Arabidopsis thaliana COP1-interactive protein 1 (CIP1)

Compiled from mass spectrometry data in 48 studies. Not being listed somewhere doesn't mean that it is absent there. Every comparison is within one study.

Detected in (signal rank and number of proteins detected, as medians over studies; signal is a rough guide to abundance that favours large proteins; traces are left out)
* leaf epidermis  no. 130 of 3700 (1 study)
* leaf epidermis (Arabidopsis thaliana with Fusarium graminearum)  no. 150 of 3600 (1 study)
* cell suspension culture  no. 680 of 4800 (1 study)
* leaf  no. 830 of 2900 (10 studies, middle half 620 to 1200)
* seedling  no. 1200 of 4700 (15 studies, middle half 650 to 2200)
* whole plant  no. 1600 of 5600 (4 studies, 850 to 2600)
* root  no. 1800 of 5700 (6 studies, 830 to 3500)
* shoot  no. 2100 of 5200 (4 studies, 1700 to 2800)
* cultured cells  no. 1900 of 3500 (3 studies, 720 to 3000)
* rosette  no. 2700 of 4600 (2 studies, 2600 to 2800)

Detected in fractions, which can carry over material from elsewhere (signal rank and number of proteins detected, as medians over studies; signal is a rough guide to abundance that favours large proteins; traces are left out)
* leaf, Golgi apparatus  no. 69 of 730 (1 study)
* leaf, membranes  no. 150 of 2000 (2 studies, 120 to 170)
* chloroplasts  no. 740 of 3700 (1 study)

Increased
* pNHP1 line vs wild type, in leaves of 28-day-old Arabidopsis thaliana plants: 2.2x (n=3)
* pNHP2 line vs wild type, in leaves of 28-day-old Arabidopsis thaliana plants: 1.8x (n=3)
* nitrogen starvation vs control with nitrogen, in atg5 knockout, in Arabidopsis thaliana plants: 1.7x (n=4)
* nitrogen starvation vs control with nitrogen, in atg7 knockout, in Arabidopsis thaliana plants: 3.2x (n=4)
* nitrogen starvation vs control with nitrogen, in atg8 nine-gene mutant, in Arabidopsis thaliana plants: 2.9x (n=4)

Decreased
* carbon starvation vs control with carbon, in atg5 knockout, in Arabidopsis thaliana plants: 6.8x (n=4)
* carbon starvation vs control with carbon, in atg7 knockout, in Arabidopsis thaliana plants: 3.8x (n=4)
* carbon starvation vs control with carbon, in atg8 nine-gene mutant, in Arabidopsis thaliana plants: 3.4x (n=4)

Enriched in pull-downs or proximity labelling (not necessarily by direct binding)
* NRPD1-3xFLAG pull-down vs nrpd1-3 mutant without tag, in anti-FLAG pull-downs from flowers of Arabidopsis thaliana: 2.7x (n=3)
* 3HA-FBW2 pull-down in ago1-27 mutant vs Col-0 control, in anti-HA immunoprecipitates from Arabidopsis thaliana seedlings: 11x (n=4)